Inositol 1-phosphate

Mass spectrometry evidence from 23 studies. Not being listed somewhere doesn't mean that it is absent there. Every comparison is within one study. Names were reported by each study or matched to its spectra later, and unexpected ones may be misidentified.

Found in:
blood serum (Mus musculus)	3 studies
skeletal muscle (Bos taurus)	2 studies
lung (Mus musculus)	2 studies
right ventricle (Rattus norvegicus)	2 studies
edible part (Allium cepa)	1 study
shoot (Arabidopsis thaliana)	1 study
edible part (Beta vulgaris)	1 study
MDCK cells (Canis lupus familiaris)	1 study
edible part (Capsicum annuum)	1 study
edible part (Daucus carota)	1 study
edible part (Fragaria x ananassa)	1 study
scalp (Homo sapiens)	1 study
prostate (Homo sapiens)	1 study
blood plasma (Homo sapiens)	1 study
blood serum (Homo sapiens)	1 study
liver (Homo sapiens)	1 study
fallopian tube epithelial cells (Homo sapiens)	1 study
ovarian cancer cells (Homo sapiens)	1 study
edible part (Lactuca sativa)	1 study
brain (Mus musculus)	1 study
hindbrain (Mus musculus)	1 study
cultured kidney cells (Mus musculus)	1 study
heart (Mus musculus)	1 study
colon mucosa (Mus musculus)	1 study
edible part (Musa acuminata)	1 study
leaf (Nicotiana tabacum)	1 study
leaf (Nicotiana tabacum with Cucumber mosaic virus)	1 study
fruit (Phoenix dactylifera)	1 study
edible part (Prunus persica)	1 study
edible part (Solanum lycopersicum)	1 study
edible part (Spinacia oleracea)	1 study
edible part (Zea mays)	1 study

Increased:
nitrogen deficiency vs nitrogen sufficient, both well watered, in shoots of Arabidopsis thaliana accession Col-0: 3.5× (n=6)
nitrogen deficiency vs nitrogen sufficient, both well watered, in shoots of Arabidopsis thaliana accession Bur-0: 5.6× (n=7)
combined drought and nitrogen deficiency vs well watered nitrogen sufficient, in shoots of Arabidopsis thaliana accession Bur-0: 1.8× (n=7)
nitrogen deficiency vs nitrogen sufficient, both well watered, in shoots of Arabidopsis thaliana accession Cvi-0: 2.7× (n=7)

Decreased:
mild drought vs well watered, both nitrogen sufficient, in shoots of Arabidopsis thaliana accession Col-0: 1.8× (n=7)